**Brassica oleracea Trypsin inhibitor (A0A0D3D0C0)**

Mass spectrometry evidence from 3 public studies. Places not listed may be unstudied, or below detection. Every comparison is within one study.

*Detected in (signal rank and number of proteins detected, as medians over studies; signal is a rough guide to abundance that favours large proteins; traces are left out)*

leaf  rank 3300 of 5200 (1 study)

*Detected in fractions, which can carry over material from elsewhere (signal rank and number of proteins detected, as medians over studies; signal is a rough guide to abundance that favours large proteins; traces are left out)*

oral secretion, regurgitant (Pieris brassicae with Brassica oleracea)  rank 34 of 480 (1 study)
apoplast, extracellular vesicles  rank 230 of 890 (1 study)